== Staphylococcus aureus SAUSA300_0831, Cytosolic protein ==

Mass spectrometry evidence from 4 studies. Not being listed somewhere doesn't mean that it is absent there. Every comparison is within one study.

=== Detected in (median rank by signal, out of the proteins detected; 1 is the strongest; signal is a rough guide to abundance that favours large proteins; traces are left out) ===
- cultured cells	rank 1000 of 1900 (3 studies, 970 to 1100)

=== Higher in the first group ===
- 500 µM 2,2-dipyridyl (6 h) vs untreated — Staphylococcus aureus USA300 LAC wild-type cells grown in TSB — 2.2-fold (n=3)

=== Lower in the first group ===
- 6 µM L15 (5 h) vs DMSO — Staphylococcus aureus USA300 Lac (JE2) cells — 1.9-fold (n=4)
- growth in milk vs growth on BHI — Staphylococcus aureus JE2 (MRSA) cultures grown on agar — 2.5-fold (n=5)